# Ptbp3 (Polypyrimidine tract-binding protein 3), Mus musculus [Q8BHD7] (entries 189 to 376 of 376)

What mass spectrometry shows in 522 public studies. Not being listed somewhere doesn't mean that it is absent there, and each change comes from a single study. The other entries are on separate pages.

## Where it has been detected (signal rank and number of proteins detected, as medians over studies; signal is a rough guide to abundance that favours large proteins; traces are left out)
* aorta | no. 1900 of 4400 (3 studies, 1600 to 2200)
* embryo | no. 2200 of 5700 (1 study)
* brain endothelial cells | no. 1900 of 4300 (5 studies, 460 to 2700)
* head | no. 2200 of 5800 (1 study)
* muscle | no. 1700 of 3500 (1 study)
* sciatic nerve | no. 2400 of 6700 (4 studies, 2000 to 3000)
* round spermatids | no. 2600 of 7000 (1 study)
* gastruloids | no. 2200 of 5000 (1 study)
* neuroblastoma tumor | no. 2800 of 8200 (2 studies, 2600 to 3100)
* embryonic stem cells | no. 2200 of 5000 (22 studies, middle half 1800 to 2900)
* NSC-34 cells | no. 2500 of 6300 (1 study)
* B16-F10 cells | no. 2800 of 7400 (1 study)
* neural stem cells | no. 2700 of 6500 (2 studies, 1700 to 3600)
* thoracic aorta | no. 2900 of 7900 (1 study)
* pancreatic cancer cells | no. 2800 of 7100 (1 study)
* cerebellum | no. 2800 of 7000 (2 studies, 2500 to 3100)
* brown adipose tissue | no. 2500 of 5300 (6 studies, 2200 to 3500)
* B16 cells | no. 2500 of 5600 (1 study)
* 3T3-L1 adipocytes | no. 1900 of 3000 (1 study)
* CGR8 cells | no. 2700 of 6000 (1 study)
* forebrain excitatory neurons | no. 2400 of 4700 (1 study)
* CLU177 cells | no. 2200 of 4100 (1 study)
* sperm | no. 2400 of 4600 (2 studies, 2000 to 2700)
* pancreatic epithelial cells | no. 2600 of 5400 (1 study)
* spinal cord stem cell cultures | no. 2500 of 4900 (1 study)
* nucleus pulposus | no. 2300 of 4300 (1 study)
* heart | no. 2500 of 4800 (10 studies, middle half 2000 to 3100)
* NCU10K cells | no. 2200 of 3600 (1 study)
* GT1-7 cells | no. 2200 of 3700 (1 study)
* retinal progenitor cells | no. 2600 of 4700 (1 study)
* cortical astrocytes | no. 3300 of 6500 (1 study)
* right atrium | no. 3000 of 5500 (2 studies, 2600 to 3500)
* calvarial osteoblasts | no. 2900 of 4800 (1 study)
* retina | no. 3600 of 7700 (1 study)
* MH22a cells | no. 3400 of 6300 (1 study)
* late 2-cell embryo | no. 3100 of 5200 (2 studies, 2900 to 3300)
* embryo head | no. 3700 of 7400 (1 study)
* LLC cells | no. 3200 of 5500 (1 study)
* intestinal crypts | no. 2800 of 4100 (1 study)
* left atrium | no. 3200 of 5300 (2 studies, 3000 to 3400)
* late 1-cell embryo | no. 3200 of 5200 (2 studies, 2900 to 3400)
* right ventricle | no. 3000 of 4900 (2 studies, 2700 to 3300)
* ML-1 cells | no. 3700 of 7000 (1 study)
* striatum | no. 3600 of 6700 (2 studies, 3400 to 3800)
* E0771 cells | no. 3400 of 6000 (1 study)
* soleus muscle | no. 3100 of 4900 (2 studies, 3000 to 3300)
* astrocytes | no. 3700 of 6800 (2 studies, 3200 to 4200)
* lung fibroblasts | no. 3900 of 7100 (1 study)
* left ventricle | no. 3200 of 4900 (3 studies, 3000 to 3400)
* skeletal muscle | no. 4100 of 7500 (2 studies, 2600 to 5500)
* brain | no. 4000 of 7200 (6 studies, 2100 to 6400)
* hippocampus | no. 3400 of 5000 (3 studies, 3200 to 4000)
* testis | no. 4100 of 7200 (5 studies, 3000 to 5100)
* adipose tissue | no. 3900 of 6500 (1 study)
* skin fibroblasts | no. 3500 of 5400 (1 study)
* cortical neurons | no. 3800 of 6000 (3 studies, 2400 to 3900)
* hypothalamus | no. 4000 of 6200 (2 studies, 3800 to 4200)
* cerebral cortex | no. 4700 of 7000 (4 studies, 4100 to 5800)
* forebrain | no. 5100 of 7600 (1 study)

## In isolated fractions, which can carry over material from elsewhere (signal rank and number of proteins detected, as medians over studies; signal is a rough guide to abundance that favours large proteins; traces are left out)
* liver, nucleus | no. 200 of 2800 (1 study)
* liver, pericentric heterochromatin | no. 200 of 2100 (1 study)
* bone marrow, membranes | no. 610 of 8500 (1 study)
* J774 macrophages, light membranes | no. 400 of 3100 (1 study)
* bone marrow neutrophils, neutrophil extracellular traps | no. 520 of 4600 (1 study)
* iKras PDAC cells, RNA-bound proteins (OOPS interface) | no. 360 of 2200 (1 study)
* forebrain excitatory neurons, nucleus | no. 390 of 2100 (1 study)
* pluripotent stem cells, chromatin | no. 790 of 5600 (1 study)
* bone marrow, cytoplasm | no. 900 of 7300 (1 study)
* bone marrow neutrophils, neutrophil extracellular traps (Mus musculus with SFTS virus) | no. 700 of 4200 (1 study)
* liver, nuclear extract | no. 880 of 6500 (1 study)
* C2C12 cells, nucleus | no. 930 of 5800 (1 study)
* brain, nucleus | no. 740 of 3100 (1 study)
* embryonic stem cells, nuclear extract | no. 860 of 3800 (1 study)
* brain, pericentric heterochromatin | no. 770 of 2800 (1 study)
* liver, extracellular matrix | no. 790 of 2800 (1 study)
* T-cell blasts, T-cell immunological synaptosomes | no. 920 of 3300 (1 study)
* brown adipocytes, mitochondria | no. 930 of 3200 (1 study)
* embryonic stem cells, nucleus | no. 1200 of 5400 (2 studies, 930 to 1500)
* early differentiated embryonic stem cells, chromatin | no. 1100 of 4200 (1 study)
* embryonic stem cells, chromatin | no. 1300 of 5700 (2 studies, 710 to 1800)
* lung, nuclear extract | no. 1500 of 7400 (1 study)
* kidney, nuclear extract | no. 1500 of 7200 (1 study)
* C2C12 cells, cytoplasm | no. 1600 of 6900 (1 study)
* small intestinal epithelial cells, cytosol | no. 1400 of 4900 (1 study)
* mesothelial cells, membranes | no. 1600 of 6000 (1 study)
* gonadal white adipocytes, culture medium | no. 1800 of 6900 (1 study)
* small intestinal epithelial cells, membranes | no. 1900 of 6400 (1 study)

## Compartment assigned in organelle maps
* nucleus | RAW264.7 cells

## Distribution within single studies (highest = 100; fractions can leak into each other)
* podocytes 100, glomerular endothelial cells 70, mesangial cells 42
* spleen 100, thymus 50, lung 23
* blastocyst 100, morula 53, 8-cell embryo 33, 4-cell embryo 16, down to MII oocytes 11
* liver pericentric heterochromatin 100, liver nucleus 98, brain nucleus 16, brain pericentric heterochromatin 9
* microglia 100, cultured microglia 39, BV-2 cells 18
* liver 100, kidney 86, brain 42
* bone marrow 100, spleen 89, small intestine 26, liver 26, down to brain 6
* paw skin 100, dorsal root ganglion 40, sciatic nerve 21, dorsal spinal cord 8
* fractions of neural stem cells: nucleus 100, whole 23, cytosol 20

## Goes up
* 8-cell embryo vs 4-cell embryo, in mouse oocytes and preimplantation embryos: 2-fold (n=3)
* rapamycin vs no rapamycin, both with anti-IgM + anti-CD40 + IL-4, in primary B cells from mouse lymph nodes, activated in culture: 1.5-fold (n=3)
* blastocyst vs full-grown oocyte, in blastocysts from C57BL/6J female x PWK/PhJ male mice, cultured in vitro from 8-cell embryos vs full-grown oocytes of C57BL/6J female mice: quantified only in Blastocyst (n=2)
* 2i + LIF medium vs serum + LIF medium, in chromatin purified by SPACE from 46C mouse embryonic stem cells: 2.9-fold (n=2)
* 2i + LIF medium vs serum + LIF medium, in 46C mouse embryonic stem cells: 1.8-fold (n=2)
* day 4 neutrophils vs day 0 progenitors, control cells, in neutrophils differentiated from mouse Hoxb8 cells for 4 days vs mouse Hoxb8 cell-derived progenitors, before differentiation: 2.7-fold (n=3)
* unilateral ureteral obstruction vs sham operation, in kidney of adult mice: 5.8-fold (n=5)
* DEN-induced tumor vs nontumor tissue of DEN-treated mice, in mitochondria isolated from liver of adult C3H/HeJ mice: 2.6-fold (n=9)
* tirapazamine-resistant subline (kept in 5 µM tirapazamine) vs parental line, in mouse MH22a hepatoma cells: 1.3-fold (n=3)
* monocytic MDSC vs TAM, in purified monocytic myeloid-derived suppressor cells differentiated ex vivo from bone marrow of C57BL/6 mice vs ex vivo differentiated bone marrow-derived myeloid cells of C57BL/6 mice cultured in B16F0-MCSF conditioned medium: 2.1-fold (n=3)
* morula vs 8-cell embryo, in mouse oocytes and preimplantation embryos: 1.5-fold (n=3)
* Ptbp1 knockout vs wild type, in FACS-sorted preCFU-E progenitors (Lin- Sca-1- c-kit+ CD41- FcgRII/III- CD150+ CD105+) from mouse bone marrow: 1.6-fold (n=3)
* Ptbp1 knockout vs wild type, in FACS-sorted preMegE progenitors (Lin- Sca-1- c-kit+ CD41- FcgRII/III- CD150+ CD105-) from mouse bone marrow: 1.7-fold (n=3)
* Maea conditional knockout (Vav1-Cre) vs wild type, in sorted blood reticulocytes of mice: 1.6-fold (n=2)
* Pkp2 conditional knockout vs control, in right ventricle of mice: 1.5-fold (n=5)
* Mov10l1 conditional knockout vs littermate control, in testes of adult mice: 1.8-fold (n=5)
* NHWD870 (4 mg/kg, 3 weeks) vs untreated, in testis of six-week-old male C57 mice: 1.5-fold (n=3)

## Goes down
* LPS + IL-4 stimulation vs naive, in primary B cells from mouse lymph nodes, activated in culture: 1.8-fold (n=3)
* activated vs naive, in primary B cells from mouse lymph nodes: 2.6-fold (n=3)
* LPS and IL-4 (24 h) vs naive, in CD19+ B cells sorted from lymph nodes of adult C57BL/6 mice: 1.9-fold (n=3)
* anti-CD40 (40 h) vs naive, in B cells purified from lymph nodes of adult C57BL/6 mice: 1.6-fold (n=3)
* anti-CD40 + IL-4 (40 h) vs naive, in B cells purified from lymph nodes of adult C57BL/6 mice: 2.3-fold (n=3)
* anti-IgM (40 h) vs naive, in B cells purified from lymph nodes of adult C57BL/6 mice: 2.5-fold (n=3)
* anti-IgM + anti-CD40 (40 h) vs naive, in B cells purified from lymph nodes of adult C57BL/6 mice: 3-fold (n=3); this study has 2 more such comparisons
* Compound 27 Elovl1 inhibitor (7 days) vs vehicle, in membrane fraction of bone marrow cells from INR leukemic mice co-cultured with bone marrow endothelial cells: 1.8-fold (n=3)
* Acly shRNA knockdown vs control, in mouse C3H10T1/2 cells: 1.6-fold (n=3)
* CD3/CD28 activation for 48 h vs non-stimulated, empty vector, in primary CD4+ T cells from mice transduced with an empty vector: 1.6-fold (n=4)
* CD3/CD28 stimulation for 48 h vs not stimulated, Foxk1 knockout, in CD8+ T cells from wild-type mice: 1.8-fold (n=4)
* wild-type C. rodentium-attached cells (6 dpi) vs uninfected, in EpCAM+ colonic epithelial cells sorted from distal colon of C57BL/6 mice: 2.5-fold (n=3)
* CRM12 C. rodentium-attached cells (6 dpi) vs uninfected, in EpCAM+ colonic epithelial cells sorted from distal colon of C57BL/6 mice: 2.6-fold (n=3)
* 48 h of epiblast-like cell induction vs untreated, in mouse embryonic stem cells (E14TG2a) differentiated towards epiblast-like cells: 2.5-fold (n=4)
* 72 h of epiblast-like cell induction vs untreated, in mouse embryonic stem cells (E14TG2a) differentiated towards epiblast-like cells: 2.4-fold (n=4)
* serum/LIF steady state vs 2iL ground state, in mouse E14Tg2a embryonic stem cells: 3.3-fold (n=3)
* epiblast-like stem cells (72 h) vs 2iL ground state, in mouse E14Tg2a embryonic stem cells: 9.4-fold (n=3)
* 2iL to serum/LIF for 3 days vs 2iL, in mouse E14Tg2a embryonic stem cells: 3.9-fold (n=3)
* 2iL to serum/LIF for 7 days vs 2iL, in mouse E14Tg2a embryonic stem cells: 5-fold (n=3)
* XO vs XX wild type, in female 1.8 XX mouse embryonic stem cells: 1.6-fold (n=6)
* epiblast-like cells (48 h differentiation) vs naive embryonic stem cells, both wild type, in epiblast-like cells differentiated for 48 h from mouse J1 embryonic stem cells vs naive mouse J1 embryonic stem cells cultured in 2i/LIF: 2-fold (n=3)
* high-fat diet-induced obesity vs chow-fed control, in inguinal white adipose tissue of adult male C57BL/6J mice: 2.5-fold (n=5)
* 4 weeks vs 1 week of age, in kidney of C57BL/6J mice: 1.7-fold (n=10)
* osmotic stress (sucrose 450 mosm/L, 24 h) vs control medium, both Bpgm knockdown, in mouse embryonic fibroblast (MEF) cells: 1.6-fold (n=5)
* 24 h activation with anti-CD3/CD28 vs resting, young mice, in naive CD4+ T cells purified from spleens of mice: 1.6-fold (n=3)
* valinomycin with oleic acid vs valinomycin alone, in mouse NIH-3T3 fibroblasts: 2.3-fold (n=3)
* Stat3 S727 mutant vs wild type, in in vitro differentiated Th17 T cells from mouse: 1.7-fold (n=4)
* pathogenic Th2 (TSLP + anti-GITR) vs classical Th2 polarisation, in HDAC1 knockout cells, in in vitro polarised CD4+ T cells from spleen and lymph nodes of mice: 1.3-fold (n=4)

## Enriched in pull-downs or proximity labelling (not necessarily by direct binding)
* anti-ASPSCR1 IP vs control IgG IP, in nuclear extracts of mouse alveolar soft part sarcoma tumors from a genetic mouse model: 4.2-fold (n=2)
* UV cross-linked vs non-cross-linked, R6/2 model, in RNA-bound peptides from brain cells of 12-week-old wild-type and R6/2 Huntington's disease model mice: 12-fold (n=5)
* FLAG-Eif4a2 isoform 1 pull-down vs empty FLAG vector, in anti-FLAG pull-downs from Eif4a2-knockout mouse embryonic stem cells: quantified only in Eif4a2 iso1 (n=3)
* EU-labelled vs no-EU control, 0 h of NANOG degradation, in EU-RNA click-chemistry pull-downs from mouse embryonic stem cells: quantified only in EU 0 h (n=3)
* EU-labelled vs no-EU control, 2 h of NANOG degradation, in EU-RNA click-chemistry pull-downs from mouse embryonic stem cells: quantified only in EU 2 h (n=3)
* EU-labelled vs no-EU control, 6 h of NANOG degradation, in EU-RNA click-chemistry pull-downs from mouse embryonic stem cells: quantified only in EU 6 h (n=3)
* BMAL1 pull-down vs IgG control, ZT4, in chromatin immunoprecipitates from formaldehyde-crosslinked lung of C57BL/6N mice: 3.1-fold (n=3)
* CLOCK pull-down vs IgG control, ZT4, in chromatin immunoprecipitates from formaldehyde-crosslinked lung of C57BL/6N mice: 2.6-fold (n=3)
* BMAL1 pull-down vs IgG control, ZT7, in chromatin immunoprecipitates from formaldehyde-crosslinked lung of C57BL/6N mice: 2.5-fold (n=3)
* CLOCK pull-down vs IgG control, ZT7, in chromatin immunoprecipitates from formaldehyde-crosslinked lung of C57BL/6N mice: 2.4-fold (n=3)
* UV-crosslinked vs non-crosslinked oligo-dT pull-down, normoxia, in oligo-dT pull-downs of mRNA-bound proteins from mouse mIMCD-3 cells: 4.3-fold (n=4)
* UV-crosslinked vs non-crosslinked oligo-dT pull-down, hypoxia, in oligo-dT pull-downs of mRNA-bound proteins from mouse mIMCD-3 cells: 3.4-fold (n=3)
* wild-type SFPQ pull-down vs empty vector, in co-immunoprecipitations from mouse N2A cells expressing HA-tagged human SFPQ variants or empty vector: 5.8-fold (n=4)
* altSFPQ pull-down vs empty vector, in co-immunoprecipitations from mouse N2A cells expressing HA-tagged human SFPQ variants or empty vector: 5.2-fold (n=4)
* NLS-truncated SFPQ pull-down vs empty vector, in co-immunoprecipitations from mouse N2A cells expressing HA-tagged human SFPQ variants or empty vector: 5.2-fold (n=4)
* wild-type SFPQ pull-down vs empty vector, both under oxidative stress, in co-immunoprecipitations from mouse N2A cells expressing HA-tagged human SFPQ variants or empty vector: 3.7-fold (n=4); this study has 2 more such comparisons
* B2 SINE 3' fragment RNA pull-down vs biotin-only pull-down, in sciatic nerve axoplasm of mice, pulled down with biotinylated RNA: 2.3-fold (n=3)

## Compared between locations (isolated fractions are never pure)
* MoVes vs large EVs, in extracellular vesicles from mouse 4T1 breast cancer cells: 5-fold lower (n=3)
* brain capillary fraction vs whole brain lysate, in Mus musculus: 2.6-fold higher (n=4)
* isolated brain endothelial cells vs full brain tissue, in Mus musculus: 17-fold higher (n=4)
* GFP-positive interneurons vs GFP-negative cells, both from sham mice, in Mus musculus: 2.4-fold lower (n=6)
* dentate gyrus granule cells vs CA pyramidal cells, in Mus musculus: 4-fold higher (n=2)
* dorsal spinal cord vs dorsal root ganglia, in Mus musculus: 4.5-fold lower (n=6)
* kidney vs brain, in Mus musculus: 2-fold higher (n=2)
* kidney vs liver, ZT4, in Mus musculus nuclear extract: 2.1-fold lower (n=3)
* kidney vs liver, ZT7, in Mus musculus nuclear extract: 2.2-fold lower (n=3)
* liver vs brain, in Mus musculus: 2.3-fold higher (n=2)
* lung vs liver, ZT7, in Mus musculus nuclear extract: 2.4-fold lower (n=3)
* mesangial cells vs endothelial cells, in Mus musculus: 1.6-fold lower (n=5)
* nucleus vs whole cell input, in mouse neural stem cells: 4.4-fold higher (n=4)
* nucleus vs cytosol, in mouse neural stem cells: 4.9-fold higher (n=4)
* TIS vs parental cell lysate, in Mus musculus T-cell blasts: 1.6-fold lower (n=3)
* TIS vs parental cell lysate, in Mus musculus T-cell blasts: 1.8-fold higher (n=3)
* exosomes vs parental cell lysate, in Mus musculus T-cell blasts: 2.1-fold lower (n=3)
* tendon vs muscle-tendon junction, in soleus muscle of mice, dissected into parts: 4.7-fold higher (n=4)
* thymus vs spleen, in Mus musculus: 2.3-fold lower (n=3)

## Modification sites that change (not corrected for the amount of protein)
* S134 phosphorylation (Q8BHD7): insulin stimulation vs no insulin, both untreated, in 3T3-L1 adipocytes differentiated in culture from fibroblasts: quantified only in control insulin (n=4)
* S27 phosphorylation (Q8BHD7): chronic insulin vs untreated, both insulin-stimulated, in mouse 3T3-L1 adipocytes differentiated in culture: 2.3-fold lower (n=4)
* S27 phosphorylation (Q8BHD7): dexamethasone vs untreated, both insulin-stimulated, in mouse 3T3-L1 adipocytes differentiated in culture: 1.5-fold lower (n=4)
* S27 phosphorylation (Q8BHD7): TNF vs untreated, both insulin-stimulated, in mouse 3T3-L1 adipocytes differentiated in culture: 1.6-fold lower (n=4)
* S27 phosphorylation (Q8BHD7): dexamethasone vs untreated, both unstimulated, in mouse 3T3-L1 adipocytes differentiated in culture: 1.8-fold lower (n=4)
* S27 phosphorylation (Q8BHD7): TNF vs untreated, both unstimulated, in mouse 3T3-L1 adipocytes differentiated in culture: 2.3-fold lower (n=4)
* S27 phosphorylation (Q8BHD7): EPO vs untreated, wild-type JAK2, in mouse Ba/F3 pro-B cells expressing JAK2: quantified only in WT EPO (n=4)
* S425 phosphorylation (Q8BHD7): JAK2 V617F vs wild-type JAK2, both untreated, in mouse Ba/F3 pro-B cells expressing JAK2: 1.8-fold higher (n=4)
* S425 phosphorylation (Q8BHD7): EPO vs untreated, wild-type JAK2, in mouse Ba/F3 pro-B cells expressing JAK2: 2.8-fold higher (n=4)
* S425 phosphorylation (Q8BHD7): ruxolitinib and EPO vs EPO alone, wild-type JAK2, in mouse Ba/F3 pro-B cells expressing JAK2: 2.8-fold lower (n=4)